psme3 (Proteasome activator complex subunit 3) in Danio rerio

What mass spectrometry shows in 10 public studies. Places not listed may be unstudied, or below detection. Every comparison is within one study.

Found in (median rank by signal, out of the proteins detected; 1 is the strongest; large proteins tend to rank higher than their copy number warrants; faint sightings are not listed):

- PAC2 cells: no. 420 of 6400 (1 study)
- larval trunk: no. 650 of 5700 (1 study)
- endothelial cells: no. 730 of 2000 (1 study)
- liver: no. 1200 of 5200 (1 study)
- larva: no. 1400 of 6000 (1 study)
- embryo: no. 1600 of 3800 (1 study)
- gastrointestinal tract: no. 1100 of 1700 (1 study)
- eye: no. 1500 of 2700 (1 study)
- atrium: no. 2200 of 5300 (1 study)
- ventricle: no. 2300 of 5000 (1 study)
- sperm: no. 3200 of 4700 (1 study)

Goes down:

- zebrafish PAC2 embryonic cell line cultured cells; day 14 (stationary phase) vs day 8 (exponential phase): 1.8-fold (n=4)
- zebrafish PAC2 embryonic cell line cultured cells; day 28 (late stationary phase) vs day 4 (early exponential phase): 2.9-fold (n=3)
- zebrafish PAC2 embryonic cell line cultured cells; day 18 (early stationary phase) vs day 7 (mid-exponential phase): 2.4-fold (n=3)